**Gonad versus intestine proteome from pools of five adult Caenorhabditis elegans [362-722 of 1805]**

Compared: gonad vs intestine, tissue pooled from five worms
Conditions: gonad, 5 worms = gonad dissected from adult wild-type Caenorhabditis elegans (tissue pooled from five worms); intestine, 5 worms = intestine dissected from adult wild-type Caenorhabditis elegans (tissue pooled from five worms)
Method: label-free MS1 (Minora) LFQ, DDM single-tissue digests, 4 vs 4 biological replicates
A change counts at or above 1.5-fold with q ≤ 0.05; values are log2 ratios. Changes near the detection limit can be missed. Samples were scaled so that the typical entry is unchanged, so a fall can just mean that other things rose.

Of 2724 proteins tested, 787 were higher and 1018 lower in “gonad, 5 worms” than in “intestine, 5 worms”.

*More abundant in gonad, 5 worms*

| symbol | accession | protein | log2 ratio |
| --- | --- | --- | --- |
| wago-1 | Q21770 | Argonaute protein wago-1 | +3.4 |
| B0280.9 | P42000 | U3 small nucleolar RNA-associated protein 18 homolog | +3.4 |
| CELE_W08F4.3 | O02109 | Sigma non-opioid intracellular receptor 1 | +3.4 |
| mcm-5 | Q21902 | DNA replication licensing factor mcm-5 | +3.4 |
| E02H1.1 | Q09522 | Probable dimethyladenosine transferase | +3.4 |
| CELE_W04C9.4 | Q9TZE4 | Uncharacterized protein | +3.4 |
| glh-4 | O76743 | ATP-dependent RNA helicase glh-4 | +3.4 |
| pid-3 | O76616 | Protein pid-3 | +3.4 |
| crn-1 | Q9N3T2 | Flap endonuclease 1 | +3.3 |
| ama-1 | P16356 | DNA-directed RNA polymerase II subunit RPB1 | +3.3 |
| npp-3 | Q21436 | Nuclear Pore complex Protein | +3.3 |
| hmg-3 | O01683 | FACT complex subunit ssrp1-B | +3.3 |
| ucr-2.3 | Q9TZ33 | Peptidase_M16 domain-containing protein | +3.3 |
| CELE_T05H10.1 | Q22240 | Ubiquitin carboxyl-terminal hydrolase 47 | +3.3 |
| npp-23 | Q17872 | Nuclear Pore complex Protein | +3.3 |
| gad-1 | O16519 | Gastrulation defective protein 1 | +3.3 |
| krr-1 | O16311 | KRR1 small subunit processome component | +3.3 |
| rpoa-49 | Q95X83 | RNA POlymerase I (A) subunit | +3.3 |
| rpb-2 | Q10578 | DNA-directed RNA polymerase II subunit RPB2 | +3.2 |
| exos-3 | Q93830 | Ribosomal RNA-processing protein 40 | +3.2 |
| sart-1 | O01524 | SNU (Yeast Small NUclear ribonucleoprotein associated) homolog | +3.2 |
| lpd-2 | Q8IG68 | LiPid Depleted | +3.2 |
| CELE_Y61A9LA.10 | Q9N306 | Bms1-type G domain-containing protein | +3.2 |
| cey-3 | P91398 | CSD domain-containing protein | +3.2 |
| cdc-5l | G5EFC4 | Cell Division Cycle related | +3.2 |
| pro-3 | Q9NEU2 | Protein SDA1 homolog | +3.2 |
| mpk-1 | P39745 | Mitogen-activated protein kinase mpk-1 | +3.2 |
| mct-2 | Q9UAT3 | MFS domain-containing protein | +3.2 |
| mup-2 | Q27371 | Troponin T | +3.2 |
| acly-2 | P90731 | ATP-citrate synthase | +3.2 |
| tac-1 | G5ECG0 | Transforming acid coiled-coil-containing protein 1 | +3.2 |
| rbm-39 | Q9N368 | RNA Binding Motif protein homolog | +3.1 |
| CELE_Y53C12B.1 | O18215 | Utp13 domain-containing protein | +3.1 |
| cls-2 | P32744 | Protein CLASP-2 | +3.1 |
| ifet-1 | Q20898 | Translational repressor ifet-1 | +3.1 |
| rpa-2 | Q95Y97 | RPA_C domain-containing protein | +3.1 |
| nsun-5 | Q9NAA7 | 26S rRNA (cytosine-C(5))-methyltransferase nsun-5 | +3.1 |
| riok-2 | Q95Q34 | Serine/threonine-protein kinase RIO2 | +3.1 |
| dcap-1 | Q9N363 | mRNA-decapping enzyme 1 | +3.1 |
| frm-1 | G5EEG8 | Moesin/ezrin/radixin homolog 1 | +3.1 |
| rha-2 | P34305 | Putative ATP-dependent RNA helicase rha-2 | +3.1 |
| chdp-1 | P91027 | Calponin homology domain-containing protein | +3.1 |
| rpoa-2 | Q27493 | DNA-directed RNA polymerase I subunit RPA2 homolog | +3.1 |
| F55F8.3 | P91341 | Periodic tryptophan protein 2 homolog | +3.1 |
| F44E2.8 | P34438 | Uncharacterized protein F44E2.8 | +3.0 |
| pqn-53 | Q21793 | Prion-like-(Q/N-rich)-domain-bearing protein | +3.0 |
| CELE_Y18D10A.11 | Q9XW20 | Dynein regulatory complex subunit 4 | +3.0 |
| npp-8 | Q95Y15 | Nuclear Pore complex Protein | +3.0 |
| sart-3 | Q17430 | Spliceosome associated factor 3, U4/U6 recycling protein | +3.0 |
| sec-31 | G5EFY6 | WD_REPEATS_REGION domain-containing protein | +3.0 |
| rtcb-1 | P90838 | RNA-splicing ligase RtcB homolog | +3.0 |
| mex-5 | Q9XUB2 | Zinc finger protein mex-5 | +3.0 |
| CELE_Y41D4B.11 | Q95Y11 | DUF1014-domain-containing protein | +2.9 |
| C27F2.4 | Q18257 | Methyltransferase BUD23 | +2.9 |
| spat-2 | A0A1I6CM95 | Suppressor of PAr-Two defect | +2.9 |
| C44B7.5 | Q18594 | Uncharacterized protein C44B7.5 | +2.9 |
| skpo-1 | Q20616 | Peroxidase skpo-1 | +2.9 |
| nos-3 | A0A7R9XMZ3 | Nanos-type domain-containing protein | +2.9 |
| let-711 | Q20937 | CCR4-NOT transcription complex subunit let-711 | +2.9 |
| retr-1 | P34431 | Retrotransposon-like protein 1 | +2.9 |
| 3E324 | G5EEZ4 | WD repeat-containing protein 55 | +2.9 |
| nasp-2 | O17687 | SHNi-TPR domain-containing protein | +2.9 |
| CELE_T22H9.1 | Q8MNX1 | rRNA biogenesis protein RRP36 | +2.9 |
| B0001.4 | Q17413 | Probable uridine-cytidine kinase | +2.9 |
| glh-1 | P34689 | ATP-dependent RNA helicase glh-1 | +2.9 |
| hil-5 | O01833 | Histone H1.5 | +2.9 |
| unc-54 | P02566 | Myosin-4 | +2.9 |
| CELE_T05H4.10 | O16515 | NopRA1 domain-containing protein | +2.9 |
| CELE_Y45F10D.7 | O62477 | WD_REPEATS_REGION domain-containing protein | +2.9 |
| glh-3 | O01836 | ATP-dependent RNA helicase glh-3 | +2.9 |
| wdr-46 | Q19873 | WD repeat-containing protein 46 | +2.9 |
| rpb-3 | Q93338 | RPOLD domain-containing protein | +2.9 |
| CELE_Y49F6B.2 | Q9N4U1 | Fcf2 domain-containing protein | +2.9 |
| him-4 | G5EG33 | EGF-like domain-containing protein | +2.9 |
| rpb-9 | Q965S0 | DNA-directed RNA polymerase II subunit rpb-9 | +2.8 |
| ebp-2 | Q9XXA2 | Microtubule End Binding Protein | +2.8 |
| czw-1 | Q19642 | Centromere/kinetochore protein zw10 homolog | +2.8 |
| exos-8 | Q95QG7 | Ribosomal RNA-processing protein 43 | +2.8 |
| mrg-1 | A7DTF0 | Mortality factor related protein 1 | +2.8 |
| syf-3 | A9D4S6 | SYF pre-mRNA splicing factor homolog | +2.8 |
| rpoa-1 | G5ED21 | DNA-directed RNA polymerase subunit | +2.8 |
| pinn-1 | Q9N492 | Peptidyl-prolyl cis-trans isomerase | +2.8 |
| CELE_Y71H2B.2 | Q9N4E8 | Phosphorylated adapter RNA export protein | +2.8 |
| CELE_JC8.2 | Q9NAQ2 | WD_REPEATS_REGION domain-containing protein | +2.8 |
| CELE_F33A8.4 | O62214 | CTCHY-type domain-containing protein | +2.8 |
| sap-49 | Q09442 | Splicing factor 3B subunit 4 | +2.8 |
| T23D8.3 | O02327 | Protein LTV1 homolog | +2.8 |
| CELE_W06E11.1 | Q23206 | RNB domain-containing protein | +2.8 |
| CELE_R05D11.9 | Q95ZR2 | Sphingomyelin phosphodiesterase 4 | +2.8 |
| nol-16 | Q94402 | Nucleolar protein 16 | +2.8 |
| aly-2 | O62183 | FoP_duplication domain-containing protein | +2.8 |
| CELE_T23G7.3 | Q22705 | G-patch domain-containing protein | +2.8 |
| C03H5.3 | O16657 | SRF-dependent transcription regulation-associated protein | +2.7 |
| smr-1 | Q95Y51 | SMN (Survival of Motor Neuron protein) Related | +2.7 |
| prp-21 | G5ECL3 | Pre-RNA processing 21 | +2.7 |
| ddx-10 | Q9N478 | ATP-dependent RNA helicase | +2.7 |
| cey-2 | P91306 | CSD domain-containing protein | +2.7 |
| ZK795.3 | O62518 | Brix domain-containing protein ZK795.3 | +2.7 |
| smg-2 | O76512 | Regulator of nonsense transcripts 1 | +2.7 |
| prg-1 | P90786 | Piwi-like protein | +2.7 |
| ttc-37 | Q9BKR2 | TeTratriCopeptide repeat domain protein related | +2.7 |
| CELE_Y54H5A.2 | Q9BL64 | Protein HGH1 homolog | +2.7 |
| T20B12.3 | P41843 | Uncharacterized protein T20B12.3 | +2.7 |
| CELE_W05F2.3 | Q9TYT8 | Transmembrane protein | +2.7 |
| prmt-5 | P46580 | Protein arginine N-methyltransferase 5 | +2.7 |
| CELE_F52B5.2 | Q20643 | Protein kinase domain-containing protein | +2.7 |
| CELE_T06E6.1 | O45757 | WD repeat-containing protein 74 | +2.7 |
| klp-7 | Q9XU12 | Kinesin-like protein | +2.7 |
| cra-1 | Q21986 | N-terminal acetyltransferase B complex subunit NAA25 homolog | +2.7 |
| gtf-2H4 | K8F7X5 | General transcription factor IIH subunit 4 | +2.6 |
| spk-1 | Q03563 | Serine/threonine-protein kinase spk-1 | +2.6 |
| ecps-1 | Q18983 | ECm29 Proteasome adaptor and Scaffold | +2.6 |
| C16C10.2 | Q09462 | Probable U3 small nucleolar RNA-associated protein 11 | +2.6 |
| npp-13 | Q9BKT9 | Nuclear pore protein | +2.6 |
| CELE_F55F8.2 | P91340 | ATP-dependent RNA helicase | +2.6 |
| eel-1 | U4PBY0 | HECT-type E3 ubiquitin transferase | +2.6 |
| emb-4 | Q9U1Q7 | AAA_12 domain-containing protein | +2.6 |
| C35D10.6 | Q18483 | Aldo_ket_red domain-containing protein | +2.6 |
| cyn-15 | Q9U1Q3 | PPIase cyclophilin-type domain-containing protein | +2.6 |
| rpb-7 | Q9N3C9 | DNA-directed RNA polymerase II subunit RPB7 | +2.6 |

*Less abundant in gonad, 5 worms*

| symbol | accession | description | log2 ratio |
| --- | --- | --- | --- |
| gta-1 | Q21217 | Probable 4-aminobutyrate aminotransferase, mitochondrial | -4.9 |
| nkb-3 | Q9XUY5 | Probable sodium/potassium-transporting ATPase subunit beta-3 | -4.9 |
| pcyt-1 | P49583 | Putative choline-phosphate cytidylyltransferase | -4.9 |
| vha-11 | Q9XXU9 | V-type proton ATPase subunit C | -4.9 |
| acdh-1 | H2KZG6 | Acyl CoA DeHydrogenase | -4.8 |
| let-767 | Q09517 | Very-long-chain 3-oxooacyl-coA reductase let-767 | -4.8 |
| ncs-2 | P36609 | Neuronal calcium sensor 2 | -4.8 |
| acox-1.5 | P34355 | Probable acyl-coenzyme A oxidase acox-1.5 | -4.8 |
| nrf-5 | Q93796 | Nose resistant to fluoxetine protein 5 | -4.8 |
| CELE_F42A10.7 | Q20312 | MD-2-related lipid-recognition domain-containing protein | -4.8 |
| fitm-2 | Q5CZ37 | Acyl-coenzyme A diphosphatase FITM2 | -4.8 |
| C24B9.3 | O76430 | VWFA domain-containing protein | -4.7 |
| idh-2 | O17643 | Isocitrate dehydrogenase | -4.7 |
| hphd-1 | Q9U2M4 | Hydroxyacid-oxoacid transhydrogenase, mitochondrial | -4.7 |
| alh-4 | A0A486WWU7 | Aldehyde dehydrogenase | -4.7 |
| hpo-19 | O16521 | NADH-cytochrome b5 reductase | -4.7 |
| ucr-2.2 | Q22370 | Peptidase_M16 domain-containing protein | -4.7 |
| nucb-1 | Q8MQ51 | NUCleoBindin homolog | -4.7 |
| lys-1 | O62415 | Lysozyme-like protein 1 | -4.7 |
| emb-8 | Q09590 | NADPH--cytochrome P450 reductase | -4.7 |
| dhs-28 | Q21481 | SCP2 domain-containing protein | -4.7 |
| vha-19 | Q9TYW1 | V-type proton ATPase subunit S1 | -4.7 |
| CELE_R31.2 | Q22015 | ANK_REP_REGION domain-containing protein | -4.6 |
| chpf-1 | Q23643 | Calcineurin-like EF-Hand Protein Family member | -4.6 |
| slc-25a18.1 | Q93540 | SLC (SoLute Carrier) homolog | -4.6 |
| gstk-1 | Q09652 | Glutathione S-transferase kappa 1 | -4.6 |
| elo-3 | P49191 | Putative fatty acid elongase 3 | -4.5 |
| art-1 | Q9N5Y2 | Probable very-long-chain enoyl-CoA reductase art-1 | -4.5 |
| ugt-12 | O01614 | glucuronosyltransferase | -4.5 |
| hpo-8 | O17040 | Very-long-chain (3R)-3-hydroxyacyl-CoA dehydratase hpo-8 | -4.5 |
| spl-1 | Q9Y194 | Sphingosine-1-phosphate lyase | -4.5 |
| dsc-4 | G5ECG7 | Microsomal triglyceride transfer protein homolog | -4.5 |
| acdh-9 | Q95YB2 | Acyl CoA DeHydrogenase | -4.5 |
| mogs-1 | Q19426 | Mannosyl-oligosaccharide glucosidase | -4.5 |
| asg-2 | Q18803 | Probable ATP synthase subunit g 2, mitochondrial | -4.5 |
| ges-1 | Q04457 | Gut esterase 1 | -4.4 |
| C14B9.2 | P34329 | Probable protein disulfide-isomerase A4 | -4.4 |
| K12H4.7 | P34528 | Putative serine protease K12H4.7 | -4.4 |
| ldp-1 | Q9GZE9 | Lipid droplet localized protein | -4.4 |
| CELE_R07E4.3 | Q21817 | Cytochrome b-c1 complex subunit 8 | -4.4 |
| gly-5 | Q95ZJ1 | Polypeptide N-acetylgalactosaminyltransferase 5 | -4.4 |
| CELE_F42A10.6 | Q20311 | MD-2-related lipid-recognition domain-containing protein | -4.4 |
| CELE_Y105E8A.2 | Q9NF22 | MRH domain-containing protein | -4.3 |
| ufbp-1 | P34623 | DDRGK domain-containing protein 1 | -4.3 |
| dhgd-1 | G5EE46 | FAD-binding PCMH-type domain-containing protein | -4.3 |
| trap-2 | Q22169 | Translocon-associated protein subunit beta | -4.3 |
| sfxn-1.5 | Q22161 | Sidoreflexin | -4.3 |
| ile-2 | Q22170 | L-type lectin-like domain-containing protein | -4.3 |
| decr-1.3 | Q22230 | Probable 2,4-dienoyl-CoA reductase 3 [(3E)-enoyl-CoA-producing] | -4.2 |
| stc-1 | Q20752 | Heat shock 70 kDa protein 13 | -4.2 |
| gcsh-1 | O62122 | Glycine cleavage system H protein | -4.2 |
| sucl-1 | P53596 | Succinate--CoA ligase [ADP/GDP-forming] subunit alpha, mitochondrial | -4.2 |
| rpl-11.2 | Q19162 | Large ribosomal subunit protein uL5B | -4.2 |
| dbt-1 | Q23571 | Lipoamide acyltransferase component of branched-chain alpha-keto acid dehydrogenase complex, mitochondrial | -4.2 |
| dhs-9 | Q9N538 | DeHydrogenases, Short chain | -4.2 |
| cah-3 | Q27504 | Putative carbonic anhydrase 3 | -4.2 |
| bckd-1A | O45924 | 2-oxoisovalerate dehydrogenase subunit alpha, mitochondrial | -4.1 |
| edc-4 | A0A8S4QCB9 | FHA domain-containing protein | -4.1 |
| acdh-11 | Q9XWZ2 | Acyl-CoA dehydrogenase family member 11 | -4.1 |
| bckd-1b | Q93619 | Transket_pyr domain-containing protein | -4.1 |
| lmp-1 | Q11117 | LAMP family protein lmp-1 | -4.1 |
| T26C12.1 | O61856 | 2-hydroxyacyl-CoA lyase 2 | -4.1 |
| CELE_F56C9.10 | A0A486WY26 | BCAS3 domain-containing protein | -4.1 |
| ufl-1 | Q17750 | E3 UFM1-protein ligase 1 homolog | -4.0 |
| vgln-1 | Q17832 | ViGiLN homolog | -4.0 |
| rpl-23A.1 | P48162 | Large ribosomal subunit protein uL23A | -4.0 |
| hrg-7 | Q18020 | Aspartic protease 10 | -4.0 |
| CELE_ZK1055.7 | O76449 | Protein F37C4.5 | -4.0 |
| clec-63 | O45444 | C-type LECtin | -4.0 |
| asp-2 | Q86NE0 | Peptidase A1 domain-containing protein | -4.0 |
| fat-1 | Q9NEQ0 | Omega-3 fatty acid desaturase fat-1 | -3.9 |
| nlp-40 | Q9N4D8 | Neuropeptide-like peptides nlp-40 | -3.9 |
| ctl-2 | Q27487 | Peroxisomal catalase 1 | -3.9 |
| haf-6 | Q9BL17 | HAlF transporter (PGP related) | -3.9 |
| C17C3.1 | Q9BIA9 | Acyl-coenzyme A thioesterase 8 | -3.8 |
| suca-1 | P53588 | Succinate--CoA ligase [ADP-forming] subunit beta, mitochondrial | -3.8 |
| CELE_F10C1.9 | A0A078BPH9 | Lamin | -3.8 |
| nra-4 | H2KYE0 | Nicotinic receptor-associated protein 4 | -3.8 |
| bcat-1 | P54688 | Branched-chain-amino-acid aminotransferase, cytosolic | -3.8 |
| gst-36 | Q09607 | Probable glutathione S-transferase gst-36 | -3.8 |
| aagr-2 | Q21750 | P-type domain-containing protein | -3.8 |
| lys-7 | O16202 | Lysozyme-like protein 7 | -3.8 |
| CELE_Y55F3AR.2 | Q9N357 | Thioredoxin domain-containing protein | -3.8 |
| dct-18 | O62277 | DAF-16/FOXO Controlled, germline Tumor affecting | -3.8 |
| fecl-1 | G5EBW5 | FErroChelatase-Like | -3.7 |
| unc-32 | P30628 | V-type proton ATPase 116 kDa subunit a 1 | -3.7 |
| ech-6 | P34559 | Probable enoyl-CoA hydratase, mitochondrial | -3.7 |
| algn-5 | Q8WSL9 | dolichyl-phosphate beta-glucosyltransferase | -3.7 |
| bbln-1 | Q18012 | Bublin coiled-coil protein | -3.7 |
| coq-1 | P91093 | COenzyme Q (Ubiquinone) biosynthesis | -3.7 |
| B0495.7 | Q09216 | Putative endoplasmic reticulum metallopeptidase 1-A | -3.7 |
| dhs-22 | Q9XVS9 | DeHydrogenases, Short chain | -3.7 |
| ctsa-1.2 | P52715 | Serine carboxypeptidase ctsa-1.2 | -3.7 |
| idhb-1 | Q93353 | Probable isocitrate dehydrogenase [NAD] subunit beta, mitochondrial | -3.7 |
| alh-8 | P52713 | Probable methylmalonate-semialdehyde/malonate-semialdehyde dehydrogenase [acylating], mitochondrial | -3.7 |
| kin-2 | P30625 | cAMP-dependent protein kinase regulatory subunit | -3.6 |
| unc-43 | O62305 | Calcium/calmodulin-dependent protein kinase type II | -3.6 |
| C05C10.3 | Q09450 | Probable succinyl-CoA:3-ketoacid coenzyme A transferase, mitochondrial | -3.6 |
| cpr-9 | Q20950 | Pept_C1 domain-containing protein | -3.6 |
| trap-1 | Q95XT5 | Translocon-associated protein subunit alpha | -3.6 |
| pab-2 | Q19579 | Polyadenylate-binding protein | -3.6 |
| agxt-1 | Q94055 | Alanine--glyoxylate aminotransferase | -3.6 |
| ept-1 | O44732 | EthanolaminePhosphoTransferase 1 homolog | -3.6 |
| syx-7 | O62236 | t-SNARE coiled-coil homology domain-containing protein | -3.6 |
| B0416.5 | Q11073 | Uncharacterized protein B0416.5 | -3.6 |
| mpc-1 | Q21828 | Probable mitochondrial pyruvate carrier 1 | -3.6 |
| asp-6 | O01530 | Aspartic protease 6 | -3.6 |
| dnj-20 | Q8MPX3 | DnaJ homolog dnj-20 | -3.6 |
| epg-3 | Q9XWU8 | Ectopic P granules protein 3 | -3.6 |
| CELE_H03A11.2 | G5EFE3 | NLPC_P60 domain-containing protein | -3.6 |
| sql-1 | D0Z5P0 | Suppressor of gpa-3QL dye-filling defect | -3.6 |
| clec-150 | O44871 | C-type lectin domain-containing protein | -3.5 |
| B0272.3 | P41938 | Probable 3-hydroxyacyl-CoA dehydrogenase B0272.3 | -3.5 |
| hacl-1 | Q17474 | 2-HydroxyAcyl-CoA Lyase 1 | -3.5 |
| F09B12.3 | O62146 | Putative phospholipase B-like 2 | -3.5 |
| trap-4 | Q9U238 | Translocon-associated protein subunit delta | -3.5 |
| ZK1320.3 | Q09365 | Uncharacterized protein ZK1320.3 | -3.5 |
| CELE_R186.3 | Q22013 | Signal recognition particle receptor subunit beta | -3.4 |
| cgr-1 | Q22824 | CRAL/TRIO and GOLD domain suppressor of activated Ras | -3.4 |
| C52B9.4 | Q22938 | GOST seven transmembrane domain-containing protein | -3.4 |

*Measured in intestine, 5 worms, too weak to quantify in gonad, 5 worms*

| gene name | protein id | description | replicates detected |
| --- | --- | --- | --- |
| aagr-1 | Q19004 | P-type domain-containing protein | 4/4 |
| CELE_T19D12.1 | Q22579 | VWFA domain-containing protein | 4/4 |
| C06H5.6 | G5EDA7 | MFS domain-containing protein | 4/4 |
| zig-9 | Q95Y79 | Ig-like domain-containing protein | 4/4 |
| nspg-13 | Q95Y28 | Nematode Specific Peptide family | 4/4 |
| prx-3 | Q18028 | Peroxisomal assembly protein PEX3 | 4/4 |
| CELE_F56D5.6 | Q20881 | FK506-binding protein 5-like | 4/4 |
| acl-2 | Q22267 | Putative 1-acyl-sn-glycerol-3-phosphate acyltransferase acl-2 | 4/4 |
| scav-4 | Q19344 | SCAVenger receptor (CD36 family) related | 4/4 |
| ugt-19 | Q9TYY5 | glucuronosyltransferase | 4/4 |
| pho-13 | Q19175 | Intestinal acid PHOsphatase | 4/4 |
| slc-36.2 | G4SQY7 | Aa_trans domain-containing protein | 4/4 |
| mrp-3 | Q19048 | Uncharacterized protein | 4/4 |
| CELE_Y87G2A.2 | Q9U1Q5 | Acyl-coenzyme A thioesterase 8 | 4/4 |
| sago-1 | A0A0T7CIX3 | Piwi-like protein | 4/4 |
| kdin-1 | A0A061AD72 | KAP NTPase domain-containing protein | 4/4 |
| C53D5.5 | Q9N5V4 | Gamma-glutamyltranspeptidase 1 | 4/4 |
| C49C8.5 | Q18705 | Fibrinogen C-terminal domain-containing protein | 4/4 |
| abt-4 | Q9TXV8 | ABC Transporter family | 4/4 |
| B0272.4 | P41942 | Uncharacterized protein B0272.4 | 4/4 |
| CELE_F48D6.4 | Q20560 | 28S ribosomal protein S36, mitochondrial | 4/4 |
| ddo-2 | Q19564 | D-aspartate oxidase 2 | 4/4 |
| C52B11.5 | Q18773 | NF-kappa-B inhibitor-interacting Ras-like protein 1 | 4/4 |
| CELE_Y48C3A.3 | Q9NAG5 | Failed axon connections homolog | 4/4 |
| obr-1 | A7DTF2 | Oxysterol-binding protein | 4/4 |
| mboa-3 | G5EC53 | Lysophospholipid acyltransferase | 4/4 |
| C15H9.4 | Q18025 | Transmembrane and coiled-coil domains protein 2 | 4/4 |
| CELE_K11H12.4 | P91369 | CUB_2 domain-containing protein | 4/4 |
| pmp-2 | Q18598 | Peroxisomal Membrane Protein related | 4/4 |
| CELE_R12C12.9 | Q21956 | Lysosomal cobalamin transporter | 4/4 |
| fpn-1.1 | Q8IA95 | Solute carrier family 40 member | 4/4 |
| acp-5 | Q19390 | ACid Phosphatase family | 4/4 |
| lact-3 | Q21569 | Beta-lactamase domain-containing protein | 4/4 |
| CELE_F58F9.3 | Q20990 | Restriction endonuclease | 4/4 |
| C01B10.6 | H2KYC9 | EGF-like domain-containing protein | 4/4 |
| CELE_F55G11.4 | G5EC22 | CUB_2 domain-containing protein | 4/4 |
| dct-11 | Q23190 | DAF-16/FOXO Controlled, germline Tumor affecting | 4/4 |
| ptr-21 | Q9N2Z6 | SSD domain-containing protein | 4/4 |
| daf-36 | Q17938 | Cholesterol 7-desaturase | 4/4 |
| acox-1.3 | O62138 | Acyl-coenzyme A oxidase acox-1.3 | 4/4 |
| CELE_Y73C8B.3 | Q9N4E2 | AB hydrolase-1 domain-containing protein | 4/4 |
| C44B7.11 | Q18600 | Putative endoplasmic reticulum metallopeptidase 1-B | 4/4 |
| CELE_F58G6.7 | Q95QD9 | Copper transport protein | 4/4 |
| CELE_T04F3.4 | Q22159 | EF-hand domain-containing protein | 4/4 |
| ugt-58 | Q20086 | Putative UDP-glucuronosyltransferase ugt-58 | 4/4 |
| itr-1 | Q9Y0A1 | Inositol 1,4,5-trisphosphate receptor itr-1 | 4/4 |
| ajm-1 | A0A1C3NSL9 | Apical junction molecule ajm-1 | 4/4 |
| pcp-2 | G5EFJ8 | Prolyl Carboxy Peptidase like | 4/4 |
| Y48A6B.9 | Q9XXC8 | Enoyl-[acyl-carrier-protein] reductase, mitochondrial | 4/4 |
| CELE_ZK899.2 | Q23660 | Acyltransferase 3 domain-containing protein | 4/4 |
| aqp-4 | G5EEK0 | AQuaPorin or aquaglyceroporin related | 4/4 |
| prx-12 | Q19189 | Peroxisome assembly protein 12 | 4/4 |
| sid-2 | G5EEV9 | Systemic RNA interference defective protein 2 | 4/4 |
| pxmp-4 | P91262 | PeroXisomal Membrane Protein homolog | 4/4 |
| CELE_T12D8.5 | O45783 | Secreted protein | 4/4 |
| cyp-35a5 | O44649 | CYtochrome P450 family | 4/4 |
| CELE_W03D8.8 | O45003 | BAAT/acyl-CoA thioester hydrolase protein | 4/4 |
| C34H4.2 | O45143 | CUB_2 domain-containing protein | 4/4 |
| ugt-48 | Q18081 | Putative UDP-glucuronosyltransferase ugt-48 | 4/4 |
| CELE_F53C11.1 | Q93765 | CUB_2 domain-containing protein | 4/4 |
| ndg-4 | G5EF61 | NRF domain-containing protein | 4/4 |
| gly-4 | Q8I136 | Polypeptide N-acetylgalactosaminyltransferase 4 | 4/4 |
| his-24 | P10771 | Histone 24 | 4/4 |
| cpt-1 | Q9U2F2 | carnitine O-palmitoyltransferase | 4/4 |
| ugt-50 | Q22295 | Putative UDP-glucuronosyltransferase ugt-50 | 4/4 |
| lact-4 | Q21523 | Beta-lactamase domain-containing protein | 4/4 |
| stdh-1 | Q17703 | Putative steroid dehydrogenase 1 | 4/4 |
| fmo-1 | G5EDP6 | Flavin-containing monooxygenase | 4/4 |
| cest-1.2 | P92016 | Carboxylic ester hydrolase | 4/4 |
| CELE_T05E7.1 | O01862 | BAAT_C domain-containing protein | 4/4 |
| hex-2 | G5EFL1 | beta-N-acetylhexosaminidase | 4/4 |
| sqst-2 | Q9N3Z0 | ZZ-type domain-containing protein | 4/4 |
| CELE_Y54G2A.45 | Q4R165 | Lipase_3 domain-containing protein | 4/4 |
| spin-1 | O01927 | MFS domain-containing protein | 4/4 |
| sur-7 | Q19096 | SUppressor of activated let-60 Ras | 4/4 |
| casc-3 | G5EDE4 | Protein CASC3 | 4/4 |
| tag-123 | O17388 | Transmembrane 9 superfamily member | 4/4 |
| cln-3.1 | G5EBM4 | Battenin | 4/4 |
| amph-1 | Q21004 | AMPHiphysin homolog | 4/4 |
| ugt-5 | Q23336 | UDP-glucuronosyltransferase | 4/4 |
| inx-17 | O61788 | Innexin-17 | 4/4 |
| CELE_Y46D2A.2 | Q9N4X1 | CUB_2 domain-containing protein | 4/4 |
| amt-4 | Q17663 | Ammonium transporter | 4/4 |
| CELE_W04B5.3 | H2KZL0 | Galectin domain-containing protein | 4/4 |
| clec-41 | P90732 | C-type LECtin | 4/4 |
| snb-2 | Q19767 | V-SNARE coiled-coil homology domain-containing protein | 4/4 |
| hrg-4 | Q20106 | Heme transporter hrg-4 | 4/4 |
| CELE_F32A5.8 | Q95QH4 | DeHydrogenases, Short chain | 4/4 |
| acl-5 | Q21812 | PlsC domain-containing protein | 4/4 |
| cest-10 | Q18573 | COesterase domain-containing protein | 4/4 |
| papl-1 | Q19553 | Purple acid phosphatase | 4/4 |
| lonp-2 | Q9XW87 | Lon protease homolog 2, peroxisomal | 4/4 |
| lys-6 | Q20968 | LYSozyme | 4/4 |
| CELE_K06A9.1 | Q8IFX6 | VWFA domain-containing protein | 4/4 |
| glo-1 | G5EBF0 | Ras-related protein Rab | 4/4 |
| dhs-2 | O01758 | DeHydrogenases, Short chain | 4/4 |
| ceeh-2 | G5EDL5 | Epoxide hydrolase 2 | 4/4 |
| C03A3.2 | Q17598 | Transmembrane protein 104 homolog | 4/4 |
| CELE_T04B8.5 | O44846 | Solute carrier family 12 member 9 | 4/4 |
| ugt-31 | Q86S61 | glucuronosyltransferase | 4/4 |
| cyp-33c9 | O16482 | CYtochrome P450 family | 4/4 |
| suox-1 | Q9XTQ8 | sulfite oxidase | 4/4 |
| bicd-1 | V6CJ04 | Protein bicaudal D homolog | 4/4 |
| let-413 | O61967 | Protein Scribble homolog let-413 | 4/4 |
| CELE_Y39A1A.22 | Q9XX10 | Xenotropic and polytropic retrovirus receptor 1 homolog | 4/4 |
| CELE_T28F3.8 | Q9XUC0 | EGF-like domain-containing protein | 4/4 |
| tmem-189 | Q9XW52 | Lipid_desat domain-containing protein | 4/4 |
| CELE_Y51A2D.18 | Q9XXQ4 | MFS domain-containing protein | 4/4 |
| CELE_T05E12.6 | O45754 | CUB_2 domain-containing protein | 4/4 |
| CELE_Y76B12C.3 | Q9N4C6 | Sep15_SelM domain-containing protein | 4/4 |
| CELE_F22E5.1 | O16719 | Uncharacterized protein | 4/4 |
| CELE_F09E5.11 | Q19259 | Transmembrane protein 199 | 4/4 |
| gtl-1 | G5ECM4 | GTL-1 | 4/4 |
| poml-3 | B1V898 | SGL domain-containing protein | 4/4 |
| C10G8.8 | H2KYP5 | HABP4_PAI-RBP1 domain-containing protein | 4/4 |
| sph-1 | O44511 | MARVEL domain-containing protein | 4/4 |
| C35A11.4 | O16547 | MFS domain-containing protein | 4/4 |
| ugt-21 | A0A061AKV1 | UDP-glucuronosyltransferase | 4/4 |
| ipla-7 | G5EF58 | PNPLA domain-containing protein | 4/4 |
| C49A9.6 | O44150 | MATH (Meprin-associated Traf homology) domain containing | 4/4 |
| ugt-30 | O18009 | UDP-glucuronosyltransferase | 4/4 |